Title: Cortical versus medullary thymic epithelial cells from K5D1 mice (1 to 177 of 710)

Cortical and medullary thymic epithelial cells were sorted by flow cytometry from thymuses of K5D1 mice and compared. K5D1 mice carry a keratin 5 promoter-driven cyclin D1 transgene that expands the thymic epithelium. Cortical epithelium positively selects developing T cells, partly through its thymoproteasome built around β5t (Psmb11). Medullary epithelium, driven in part by the transcriptional regulator Aire, displays tissue-restricted self-antigens that are used to delete self-reactive T cells.

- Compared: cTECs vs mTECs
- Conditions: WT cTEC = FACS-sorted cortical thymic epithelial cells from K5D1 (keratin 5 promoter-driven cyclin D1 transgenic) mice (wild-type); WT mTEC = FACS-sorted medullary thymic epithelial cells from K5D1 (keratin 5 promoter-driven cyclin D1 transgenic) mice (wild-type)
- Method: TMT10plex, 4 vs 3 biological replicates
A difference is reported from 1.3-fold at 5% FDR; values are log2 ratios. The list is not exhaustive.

Of 5335 proteins tested, 318 were higher and 392 lower in “WT cTEC” than in “WT mTEC”.

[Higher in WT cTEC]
- Cd83, CD83 antigen [O88324]  +1.8, 4/4 agree, q=0.0005
- Parvb, Beta-parvin [Q9ES46]  +1.7, 4/4 agree, q=0.02
- Nqo1, NAD(P)H dehydrogenase [quinone] 1 [Q64669]  +1.5, 4/4 agree, q=0.001
- Plgrkt, Plasminogen receptor (KT) [Q9D3P8]  +1.4, 4/4 agree, q=0.002
- Inmt, Indolethylamine N-methyltransferase [P40936]  +1.4, 4/4 agree, q=0.04
- Enpep, Glutamyl aminopeptidase [P16406]  +1.4, 4/4 agree, q=0.0008
- Psmb11, Proteasome subunit beta type-11 [Q8BG41]  +1.3, 4/4 agree, q=0.0004
- Scn4b, Sodium channel regulatory subunit beta-4 [Q7M729]  +1.3, 4/4 agree, q=0.01
- Akap12, A-kinase anchor protein 12 [Q9WTQ5]  +1.3, 4/4 agree, q=0.0007
- Psat1, Phosphoserine aminotransferase [Q99K85]  +1.3, 4/4 agree, q=0.001
- Hpgd, 15-hydroxyprostaglandin dehydrogenase [NAD(+)] [Q8VCC1]  +1.2, 4/4 agree, q=0.001
- Cbr2, Carbonyl reductase [NADPH] 2 [P08074]  +1.2, 4/4 agree, q=0.001
- Prss16, Thymus-specific serine protease [Q9QXE5]  +1.2, 4/4 agree, q=0.001
- Rbp1, Retinol-binding protein 1 [Q00915]  +1.1, 4/4 agree, q=0.007
- Lamp2, Lysosome-associated membrane glycoprotein 2 [P17047]  +1.1, 4/4 agree, q=0.005
- Ada, Adenosine deaminase [P03958]  +1.1, 4/4 agree, q=0.0009
- Serpinb5, Serpin B5 [P70124]  +1.0, 4/4 agree, q=0.0004
- Gprc5a, Retinoic acid-induced protein 3 [Q8BHL4]  +1.0, 4/4 agree, q=0.01
- Aldh1l1, Cytosolic 10-formyltetrahydrofolate dehydrogenase [Q8R0Y6]  +1.0, 4/4 agree, q=0.001
- Ly75, Lymphocyte antigen 75 [Q60767]  +1.0, 4/4 agree, q=0.003
- Vat1, Synaptic vesicle membrane protein VAT-1 homolog [Q62465]  +1.0, 4/4 agree, q=0.002
- Cstb, Cystatin-B [Q62426]  +1.0, 4/4 agree, q=0.01
- Calcoco1, Calcium-binding and coiled-coil domain-containing protein 1 [Q8CGU1]  +1.0, 4/4 agree, q=0.003
- Lpxn, Leupaxin [Q99N69]  +0.9, 4/4 agree, q=0.03
- Isg20, Interferon-stimulated gene 20 kDa protein [Q9JL16]  +0.9, 4/4 agree, q=0.01
- 1700019D03Rik, Small membrane A-kinase anchor protein [Q9CPS8]  +0.9, 4/4 agree, q=0.007
- Fabp5, Fatty acid-binding protein 5 [Q05816]  +0.9, 4/4 agree, q=0.007
- Cyrib, CYFIP-related Rac1 interactor B [Q921M7]  +0.9, 4/4 agree, q=0.0004
- Ctsl, Procathepsin L [P06797]  +0.9, 4/4 agree, q=0.002
- Ndrg3, Protein NDRG3 [Q9QYF9]  +0.9, 4/4 agree, q=0.005
- Hcls1, Hematopoietic lineage cell-specific protein [P49710]  +0.9, 4/4 agree, q=0.02
- Abat, 4-aminobutyrate aminotransferase, mitochondrial [P61922]  +0.9, 4/4 agree, q=0.003
- Clic5, Chloride intracellular channel protein 5 [Q8BXK9]  +0.9, 4/4 agree, q=0.005
- Gk5, Glycerol kinase 5 [Q8BX05]  +0.9, 4/4 agree, q=0.02
- Raf1, RAF proto-oncogene serine/threonine-protein kinase [Q99N57]  +0.9, 4/4 agree, q=0.009
- Arhgap45, Rho GTPase-activating protein 45 [Q3TBD2]  +0.9, 4/4 agree, q=0.02
- Fasn, Fatty acid synthase [P19096]  +0.9, 4/4 agree, q=0.004
- Coro1a, Coronin-1A [O89053]  +0.9, 4/4 agree, q=0.007
- Palm3, Paralemmin-3 [A2TJV2]  +0.8, 4/4 agree, q=0.005
- Krt18, Keratin, type I cytoskeletal 18 [P05784]  +0.8, 4/4 agree, q=0.003
- Adarb1, Double-stranded RNA-specific editase 1 [Q91ZS8]  +0.8, 4/4 agree, q=0.005
- Ociad2, OCIA domain-containing protein 2 [Q9D8W7]  +0.8, 4/4 agree, q=0.01
- Sord, Sorbitol dehydrogenase [Q64442]  +0.8, 4/4 agree, q=0.0005
- Iqgap2, Ras GTPase-activating-like protein IQGAP2 [Q3UQ44]  +0.8, 4/4 agree, q=0.002
- Ccdc6, Coiled-coil domain-containing protein 6 [D3YZP9]  +0.8, 4/4 agree, q=0.03
- Plcd1, 1-phosphatidylinositol 4,5-bisphosphate phosphodiesterase delta-1 [Q8R3B1]  +0.8, 4/4 agree, q=0.0006
- Prkcb, Protein kinase C beta type [P68404]  +0.8, 4/4 agree, q=0.02
- Pltp, Phospholipid transfer protein [P55065]  +0.8, 4/4 agree, q=0.007
- Prxl2b, Prostamide/prostaglandin F synthase [Q9DB60]  +0.8, 4/4 agree, q=0.005
- Arfgef3, Brefeldin A-inhibited guanine nucleotide-exchange protein 3 [Q3UGY8]  +0.8, 4/4 agree, q=0.002
- Pygb, Glycogen phosphorylase, brain form [Q8CI94]  +0.8, 4/4 agree, q=0.002
- Sgpl1, Sphingosine-1-phosphate lyase 1 [Q8R0X7]  +0.8, 4/4 agree, q=0.003
- Lancl1, Glutathione S-transferase LANCL1 [O89112]  +0.8, 4/4 agree, q=0.004
- Ca14, Carbonic anhydrase 14 [Q9WVT6]  +0.8, 4/4 agree, q=0.03
- Rps6ka2, Ribosomal protein S6 kinase alpha-2 [Q9WUT3]  +0.8, 4/4 agree, q=0.005
- Ctnna2, Catenin alpha-2 [Q61301]  +0.8, 4/4 agree, q=0.006
- Lifr, Leukemia inhibitory factor receptor [P42703]  +0.7, 4/4 agree, q=0.004
- Slco2b1, Solute carrier organic anion transporter family member 2B1 [Q8BXB6]  +0.7, 4/4 agree, q=0.005
- Anp32e, Acidic leucine-rich nuclear phosphoprotein 32 family member E [P97822]  +0.7, 4/4 agree, q=0.01
- Il16, Pro-interleukin-16 [O54824]  +0.7, 4/4 agree, q=0.005
- Man2a1, Alpha-mannosidase 2 [P27046]  +0.7, 4/4 agree, q=0.002
- Mtcl1, Microtubule cross-linking factor 1 [Q3UHU5]  +0.7, 4/4 agree, q=0.01
- Gnaq, Guanine nucleotide-binding protein G(q) subunit alpha [P21279]  +0.7, 4/4 agree, q=0.008
- Dcxr, L-xylulose reductase [Q91X52]  +0.7, 4/4 agree, q=0.01
- Cryl1, Lambda-crystallin homolog [Q99KP3]  +0.7, 4/4 agree, q=0.001
- Arhgdib, Rho GDP-dissociation inhibitor 2 [Q61599]  +0.7, 4/4 agree, q=0.02
- Tpp1, Tripeptidyl-peptidase 1 [O89023]  +0.7, 4/4 agree, q=0.01
- Pithd1, PITH domain-containing protein 1 [Q8BWR2]  +0.7, 4/4 agree, q=0.01
- Pfn2, Profilin-2 [Q9JJV2]  +0.7, 4/4 agree, q=0.03
- Tinagl1, Tubulointerstitial nephritis antigen-like [Q99JR5]  +0.7, 4/4 agree, q=0.03
- Gstk1, Glutathione S-transferase kappa 1 [Q9DCM2]  +0.7, 4/4 agree, q=0.03
- Cdh1, Cadherin-1 [P09803]  +0.7, 4/4 agree, q=0.03
- Optn, Optineurin [Q8K3K8]  +0.7, 4/4 agree, q=0.004
- Fhl2, Four and a half LIM domains protein 2 [O70433]  +0.7, 4/4 agree, q=0.03
- Selenbp1, Methanethiol oxidase [P17563]  +0.7, 4/4 agree, q=0.001
- Rnf126, E3 ubiquitin-protein ligase RNF126 [Q91YL2]  +0.7, 4/4 agree, q=0.03
- Marcks, Myristoylated alanine-rich C-kinase substrate [P26645]  +0.7, 4/4 agree, q=0.02
- Themis, Protein THEMIS [Q8BGW0]  +0.7, 4/4 agree, q=0.02
- Isoc1, Isochorismatase domain-containing protein 1 [Q91V64]  +0.7, 4/4 agree, q=0.001
- Tacc2, Transforming acidic coiled-coil-containing protein 2 [Q9JJG0]  +0.7, 4/4 agree, q=0.02
- Rras, Ras-related protein R-Ras [P10833]  +0.7, 4/4 agree, q=0.009
- Satb1, DNA-binding protein SATB1 [Q60611]  +0.7, 4/4 agree, q=0.01
- Ube2d1, Ubiquitin-conjugating enzyme E2 D1 [P61080]  +0.7, 4/4 agree, q=0.04
- Capn1, Calpain-1 catalytic subunit [O35350]  +0.7, 4/4 agree, q=0.001
- Tgfb1i1, Transforming growth factor beta-1-induced transcript 1 protein [Q62219]  +0.7, 4/4 agree, q=0.04
- Xdh, Xanthine dehydrogenase/oxidase [Q00519]  +0.7, 4/4 agree, q=0.005
- Snx30, Sorting nexin-30 [Q8CE50]  +0.7, 4/4 agree, q=0.006
- Mrpl38, Large ribosomal subunit protein mL38 [Q8K2M0]  +0.7, 4/4 agree, q=0.001

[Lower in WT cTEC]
- Kynu, Kynureninase [Q9CXF0]  -2.8, 4/4 agree, q=0.0008
- Ctsh, Pro-cathepsin H [P49935]  -2.5, 4/4 agree, q=0.0004
- Gsta2, Glutathione S-transferase A2 [P10648]  -2.5, 4/4 agree, q=0.0004
- Krt19, Keratin, type I cytoskeletal 19 [P19001]  -2.2, 4/4 agree, q=0.001
- Aire, Autoimmune regulator [Q9Z0E3]  -2.2, 4/4 agree, q=0.0004
- Rptn, Repetin [P97347]  -2.1, 4/4 agree, q=0.002
- Serpinb1a, Leukocyte elastase inhibitor A [Q9D154]  -2.1, 4/4 agree, q=0.0004
- Il4i1, L-amino-acid oxidase [O09046]  -2.1, 4/4 agree, q=0.0004
- Syt1, Synaptotagmin-1 [P46096]  -2.0, 4/4 agree, q=0.0004
- Cyp2a5, Cytochrome P450 2A5 [P20852]  -2.0, 4/4 agree, q=0.0007
- Gnat3, Guanine nucleotide-binding protein G(t) subunit alpha-3 [Q3V3I2]  -2.0, 4/4 agree, q=0.0006
- Ctss, Cathepsin S [O70370]  -2.0, 4/4 agree, q=0.0004
- Chil4, Chitinase-like protein 4 [Q91Z98]  -2.0, 4/4 agree, q=0.0006
- Trpm5, Transient receptor potential cation channel subfamily M member 5 [Q9JJH7]  -1.9, 4/4 agree, q=0.0005
- Fam3d, Protein FAM3D [P97805]  -1.9, 4/4 agree, q=0.0008
- Reg3g, Regenerating islet-derived protein 3-gamma [O09049]  -1.9, 4/4 agree, q=0.002
- Myh14, Myosin-14 [Q6URW6]  -1.9, 4/4 agree, q=0.001
- Fabp6, Gastrotropin [P51162]  -1.9, 4/4 agree, q=0.0005
- Krt20, Keratin, type I cytoskeletal 20 [Q9D312]  -1.9, 4/4 agree, q=0.0004
- Bcl2l14, Apoptosis facilitator Bcl-2-like protein 14 [Q9CPT0]  -1.8, 4/4 agree, q=0.0004
- Cybb, NADPH oxidase 2 [Q61093]  -1.8, 4/4 agree, q=0.0004
- Fabp9, Fatty acid-binding protein 9 [O08716]  -1.8, 4/4 agree, q=0.0008
- Fscn1, Fascin [Q61553]  -1.8, 4/4 agree, q=0.0004
- Ncf1, Neutrophil cytosol factor 1 [Q09014]  -1.7, 4/4 agree, q=0.0005
- Avil, Advillin [O88398]  -1.7, 4/4 agree, q=0.001
- Serpinb2, Plasminogen activator inhibitor 2, macrophage [P12388]  -1.7, 4/4 agree, q=0.001
- Ero1b, ERO1-like protein beta [Q8R2E9]  -1.7, 4/4 agree, q=0.0006
- Ckmt1, Creatine kinase U-type, mitochondrial [P30275]  -1.7, 4/4 agree, q=0.0005
- Ctsz, Cathepsin Z [Q9WUU7]  -1.7, 4/4 agree, q=0.0004
- Calb2, Calretinin [Q08331]  -1.7, 4/4 agree, q=0.0008
- Gsta1, Glutathione S-transferase A1 [P13745]  -1.7, 4/4 agree, q=0.0004
- Atp2a3, Sarcoplasmic/endoplasmic reticulum calcium ATPase 3 [Q64518]  -1.6, 4/4 agree, q=0.0006
- Gsto1, Glutathione S-transferase omega-1 [O09131]  -1.6, 4/4 agree, q=0.004
- Mapk13, Mitogen-activated protein kinase 13 [Q9Z1B7]  -1.6, 4/4 agree, q=0.0004
- Pof1b, Protein POF1B [Q8K4L4]  -1.6, 4/4 agree, q=0.003
- Plcb2, 1-phosphatidylinositol 4,5-bisphosphate phosphodiesterase beta-2 [A3KGF7]  -1.6, 4/4 agree, q=0.003
- Alox15, Polyunsaturated fatty acid lipoxygenase ALOX15 [P39654]  -1.6, 4/4 agree, q=0.0004
- Dclk1, Serine/threonine-protein kinase DCLK1 [Q9JLM8]  -1.6, 4/4 agree, q=0.0005
- Kctd12, BTB/POZ domain-containing protein KCTD12 [Q6WVG3]  -1.5, 4/4 agree, q=0.0004
- Vil1, Villin-1 [Q62468]  -1.5, 4/4 agree, q=0.0004
- Tdh, L-threonine 3-dehydrogenase, mitochondrial [Q8K3F7]  -1.5, 4/4 agree, q=0.002
- Lyz2, Lysozyme C-2 [P08905]  -1.5, 4/4 agree, q=0.003
- Gnb3, Guanine nucleotide-binding protein G(I)/G(S)/G(T) subunit beta-3 [Q61011]  -1.5, 4/4 agree, q=0.001
- S100a14, Protein S100-A14 [Q9D2Q8]  -1.5, 4/4 agree, q=0.01
- Fabp4, Fatty acid-binding protein, adipocyte [P04117]  -1.5, 4/4 agree, q=0.005
- Gda, Guanine deaminase [Q9R111]  -1.5, 4/4 agree, q=0.0005
- Aldh3a1, Aldehyde dehydrogenase, dimeric NADP-preferring [P47739]  -1.5, 4/4 agree, q=0.0004
- Pigr, Polymeric immunoglobulin receptor [O70570]  -1.5, 4/4 agree, q=0.002
- Ces2c, Acylcarnitine hydrolase [Q91WG0]  -1.5, 4/4 agree, q=0.0008
- Atp1a2, Sodium/potassium-transporting ATPase subunit alpha-2 [Q6PIE5]  -1.5, 4/4 agree, q=0.009
- Faah, Fatty-acid amide hydrolase 1 [O08914]  -1.4, 4/4 agree, q=0.002
- Ptgs1, Prostaglandin G/H synthase 1 [P22437]  -1.4, 4/4 agree, q=0.01
- Ckb, Creatine kinase B-type [Q04447]  -1.4, 4/4 agree, q=0.001
- Ptges, Prostaglandin E synthase [Q9JM51]  -1.4, 4/4 agree, q=0.001
- Crym, Ketimine reductase mu-crystallin [O54983]  -1.4, 4/4 agree, q=0.0006
- Soat2, Sterol O-acyltransferase 2 [O88908]  -1.4, 4/4 agree, q=0.0004
- Irag2, Inositol 1,4,5-triphosphate receptor associated 2 [Q60664]  -1.4, 4/4 agree, q=0.002
- Igh-VJ558, Ig alpha chain C region [P01878]  -1.4, 4/4 agree, q=0.002
- Adh1, Alcohol dehydrogenase 1 [P00329]  -1.4, 4/4 agree, q=0.003
- Nos2, Nitric oxide synthase, inducible [P29477]  -1.4, 4/4 agree, q=0.001
- Clic6, Chloride intracellular channel protein 6 [Q8BHB9]  -1.4, 4/4 agree, q=0.004
- Timp3, Metalloproteinase inhibitor 3 [P39876]  -1.4, 4/4 agree, q=0.0008
- Gusb, Beta-glucuronidase [P12265]  -1.4, 4/4 agree, q=0.0009
- Sting1, Stimulator of interferon genes protein [Q3TBT3]  -1.4, 4/4 agree, q=0.0005
- Sncg, Gamma-synuclein [Q9Z0F7]  -1.4, 4/4 agree, q=0.002
- Clca1, Calcium-activated chloride channel regulator 1 [Q9D7Z6]  -1.4, 4/4 agree, q=0.0004
- Upp1, Uridine phosphorylase 1 [P52624]  -1.3, 4/4 agree, q=0.002
- Ctsc, Dipeptidyl peptidase 1 [P97821]  -1.3, 4/4 agree, q=0.002
- Eno3, Beta-enolase [P21550]  -1.3, 4/4 agree, q=0.0005
- Ifi211, Interferon-activable protein 211 [P0DOV1]  -1.3, 4/4 agree, q=0.0004
- Crabp1, Cellular retinoic acid-binding protein 1 [P62965]  -1.3, 4/4 agree, q=0.002
- Mtarc1, Mitochondrial amidoxime-reducing component 1 [Q9CW42]  -1.3, 4/4 agree, q=0.001
- Alox12e, Polyunsaturated fatty acid (12S)/(13S)-lipoxygenase, epidermal-type [P55249]  -1.3, 4/4 agree, q=0.0004
- Alox5ap, Arachidonate 5-lipoxygenase-activating protein [P30355]  -1.3, 4/4 agree, q=0.0007
- Psme2, Proteasome activator complex subunit 2 [P97372]  -1.3, 4/4 agree, q=0.0004
- Gp2, Pancreatic secretory granule membrane major glycoprotein GP2 [Q9D733]  -1.3, 4/4 agree, q=0.0004
- Oasl1, 2'-5'-oligoadenylate synthase-like protein 1 [Q8VI94]  -1.2, 4/4 agree, q=0.001
- Ces1f, Carboxylesterase 1F [Q91WU0]  -1.2, 4/4 agree, q=0.002
- Ugt1a1, UDP-glucuronosyltransferase 1A1 [Q63886]  -1.2, 4/4 agree, q=0.005
- Tspan8, Tetraspanin-8 [Q8R3G9]  -1.2, 4/4 agree, q=0.003
- Rnasel, 2-5A-dependent ribonuclease [Q05921]  -1.2, 4/4 agree, q=0.001
- Aldob, Fructose-bisphosphate aldolase B [Q91Y97]  -1.2, 4/4 agree, q=0.0007
- Dpysl3, Dihydropyrimidinase-related protein 3 [Q62188]  -1.2, 4/4 agree, q=0.0004
- Ces1d, Carboxylesterase 1D [Q8VCT4]  -1.2, 4/4 agree, q=0.002
- Znf728, Zinc finger protein 728 [Q6P5C7]  -1.2, 4/4 agree, q=0.0008
- Hspb1, Heat shock protein beta-1 [P14602]  -1.2, 4/4 agree, q=0.004
- Arsb, Arylsulfatase B [P50429]  -1.2, 4/4 agree, q=0.0004
- Cxadr, Coxsackievirus and adenovirus receptor homolog [P97792]  -1.1, 4/4 agree, q=0.001
- Pde1b, Dual specificity calcium/calmodulin-dependent 3',5'-cyclic nucleotide phosphodiesterase 1B [Q01065]  -1.1, 4/4 agree, q=0.003

Proteins higher in cortical cells include the hallmark cortical proteins β5t (Psmb11), thymus-specific serine protease (Prss16), DEC-205 (Ly75) and Ly51 (Enpep), along with CD83, which cortical epithelium also expresses. The medullary side carries Aire, Krt19 and tuft-cell proteins such as Gnat3 and Trpm5. Higher NADPH oxidase components (Cybb, Ncf1) on the medullary side may partly reflect dendritic cells sorted along with the medullary epithelium.